**Neurospora crassa NCU11258 (NADH dehydrogenase [ubiquinone] 1 beta subcomplex subunit 9)**

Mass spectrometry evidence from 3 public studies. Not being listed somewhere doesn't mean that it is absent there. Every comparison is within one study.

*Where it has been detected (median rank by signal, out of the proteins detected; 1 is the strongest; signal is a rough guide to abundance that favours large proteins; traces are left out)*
- cultured cells; no. 1400 of 3200 (2 studies, 1100 to 1800)
- conidia; no. 1600 of 3600 (1 study)
- mycelium; no. 2100 of 3600 (1 study)